Homo sapiens B3GNT6, Acetylgalactosaminyl-O-glycosyl-glycoprotein beta-1,3-N-acetylglucosaminyltransferase

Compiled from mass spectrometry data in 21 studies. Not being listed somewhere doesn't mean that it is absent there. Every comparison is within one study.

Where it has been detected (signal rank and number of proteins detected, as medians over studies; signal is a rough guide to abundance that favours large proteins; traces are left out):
- H441 cells — no. 1300 of 7600 (3 studies, 1100 to 2900)
- colon goblet cells — no. 1500 of 6800 (1 study)
- transplanted colon organoids — no. 1400 of 4700 (1 study)
- ABC-1 cells — no. 1200 of 3300 (1 study)
- craniopharyngioma — no. 1600 of 5300 (1 study)
- colorectal adenoma — no. 1700 of 5200 (2 studies)
- intestine — no. 1800 of 2600 (1 study)
- colon mucosa — no. 2800 of 4900 (1 study)
- colon — no. 3400 of 5600 (2 studies, 2700 to 4100)
- colorectal tumor — no. 4800 of 10000 (1 study)
- colon organoids — no. 4700 of 7400 (1 study)
- lung — no. 6100 of 8800 (1 study)

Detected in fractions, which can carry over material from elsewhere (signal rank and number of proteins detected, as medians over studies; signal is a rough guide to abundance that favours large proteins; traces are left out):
- Man-13 embryonic stem cells, culture medium — no. 330 of 2300 (1 study)

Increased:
- extracellular vesicles isolated from human amniotic fluid; term vs second trimester gestation: 4.9x (n=6)
- goblet cells of human colon organoids grown in vitro vs stem cells of human colon organoids grown in vitro; goblet cells vs stem cells: 1.9x (n=3)
- fresh-frozen tumour tissue from patients with liver or bile duct cancers; hepatocellular carcinoma vs intrahepatic cholangiocarcinoma on normal liver: 3.7x (n=6)
- laser-microdissected cells from formalin-fixed prostate tissue of a patient with signet ring cell carcinoma; signet ring carcinoma cells vs non-cancerous epithelial cells: quantified only in signet ring cells (n=3)

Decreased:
- colorectal carcinoma tissue vs colorectal adenoma tissue; colorectal cancer vs adenoma: 1.8x (n=30)
- human HCC827 lung adenocarcinoma cells; gefitinib-resistant HCC827/GR vs parental HCC827: quantified only in HCC827 parental (n=3)
- early-stage non-small cell lung cancer tumours; squamous cell carcinoma vs adenocarcinoma: 2.2x (n=32)